# EPHB3, Ephrin type-B receptor 3, Macaca mulatta

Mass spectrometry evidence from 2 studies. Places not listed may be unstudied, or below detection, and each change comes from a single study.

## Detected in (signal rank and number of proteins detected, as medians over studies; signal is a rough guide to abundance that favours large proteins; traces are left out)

  superior temporal gyrus [rank 2500 of 6000 (1 study)]
  supramarginal gyrus [rank 2700 of 6200 (1 study)]
  frontal pole [rank 2800 of 6000 (1 study)]
  facial skin [rank 2400 of 3400 (1 study)]
  uterus [rank 3300 of 4800 (1 study)]
  hypothalamus [rank 3800 of 6100 (1 study)]

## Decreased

  gestation day 135 vs day 85, in albumin-depleted amniotic fluid from pregnant rhesus macaques: 1.4× (n=7)